## CAMK2A, calcium/calmodulin-dependent protein kinase, Macaca fascicularis

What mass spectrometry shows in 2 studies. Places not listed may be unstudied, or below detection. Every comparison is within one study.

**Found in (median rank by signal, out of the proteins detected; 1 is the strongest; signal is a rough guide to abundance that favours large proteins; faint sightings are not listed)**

cerebral cortex — rank 180 of 5300 (1 study)
spinal cord — rank 2600 of 5200 (1 study)

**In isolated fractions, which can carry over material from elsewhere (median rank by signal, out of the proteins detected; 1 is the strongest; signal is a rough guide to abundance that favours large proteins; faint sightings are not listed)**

cerebral cortex, synaptosomes — rank 150 of 7900 (1 study)